Rhodotorula toruloides RHTO_04986 (Protein phosphatase inhibitor 2) [M7X3B8]

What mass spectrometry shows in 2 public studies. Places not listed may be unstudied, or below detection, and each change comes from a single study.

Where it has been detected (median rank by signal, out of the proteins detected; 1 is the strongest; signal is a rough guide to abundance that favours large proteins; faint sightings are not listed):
  cultured cells — #510 of 2600 (2 studies, 210 to 810)

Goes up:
  Rhodotorula toruloides cells grown on xylose in batch bioreactors | 120 h stationary phase vs 48 h exponential phase | 1.7x (n=3)
  Rhodotorula toruloides cells grown on xylose in batch bioreactors | 168 h late stationary phase vs 48 h exponential phase | 1.8x (n=3)
  Rhodotorula toruloides CCT 7815 cells grown in batch bioreactors in chemically defined mineral medium | nitrogen-limited phase vs exponential phase, on xylose | 37x (n=2)

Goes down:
  Rhodotorula toruloides CCT 7815 cells grown in batch bioreactors in chemically defined mineral medium | xylose vs glucose as carbon source, exponential phase | 28x (n=2)